# Caenorhabditis elegans cogc-1, Conserved oligomeric Golgi complex subunit 1

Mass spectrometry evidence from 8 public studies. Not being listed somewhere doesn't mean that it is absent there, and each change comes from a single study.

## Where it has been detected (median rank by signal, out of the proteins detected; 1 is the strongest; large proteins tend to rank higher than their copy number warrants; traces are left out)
- whole body	#1500 of 5200 (2 studies, 600 to 2400)
- young adult	#1700 of 5200 (2 studies, 1600 to 1700)
- whole organism	#2700 of 4900 (2 studies)
- whole animal	#3300 of 6000 (1 study)

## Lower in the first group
- insoluble fraction of lysate from non-synchronized hsp-17 deletion Caenorhabditis elegans heated at 37 °C | added Sip1 vs no added chaperone | 2× (n=4)